Title: STAT5A – Signal transducer and activator of transcription 5A in Sus scrofa

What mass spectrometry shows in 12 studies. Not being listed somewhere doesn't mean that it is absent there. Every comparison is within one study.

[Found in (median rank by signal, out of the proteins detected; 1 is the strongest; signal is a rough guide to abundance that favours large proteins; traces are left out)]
• granulosa cells [no. 590 of 3700 (2 studies, 470 to 710)]
• anterior pituitary cells [no. 1700 of 6400 (1 study)]
• breast [no. 970 of 2200 (1 study)]
• left atrium [no. 1500 of 5200 (1 study)]
• endometrium [no. 1600 of 5100 (1 study)]
• longissimus dorsi muscle [no. 1600 of 5100 (1 study)]
• peripheral blood mononuclear cells [no. 1300 of 2800 (1 study)]
• right atrium [no. 1800 of 5200 (1 study)]
• artery [no. 1300 of 2100 (1 study)]
• right ventricle [no. 2000 of 5000 (1 study)]
• left ventricle [no. 2100 of 5000 (1 study)]
• jejunum [no. 2100 of 3500 (1 study)]
• caudate nucleus [no. 3400 of 5100 (1 study)]
• lung [no. 4200 of 6100 (1 study)]
• pancreatic ductal organoids [no. 5300 of 8300 (1 study)]

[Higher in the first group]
• longissimus dorsi muscle of small-body Lijiang pigs; 6 months vs 0 months old, small-body Lijiang pigs: 1.5-fold (n=3)